## Protein S100-A11 (JEQ12_000852) in Ovis aries

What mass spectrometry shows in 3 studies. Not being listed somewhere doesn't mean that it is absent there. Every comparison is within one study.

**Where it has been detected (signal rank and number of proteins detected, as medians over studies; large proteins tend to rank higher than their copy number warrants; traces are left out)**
• lymphatic muscle cells | rank 370 of 770 (1 study)
• liver | rank 1400 of 4800 (1 study)

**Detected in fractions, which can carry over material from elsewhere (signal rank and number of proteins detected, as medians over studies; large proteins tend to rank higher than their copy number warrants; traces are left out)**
• amniotic epithelial cells, microvesicle-depleted culture medium | rank 240 of 2100 (1 study)
• amniotic epithelial cells, culture medium | rank 470 of 2400 (1 study)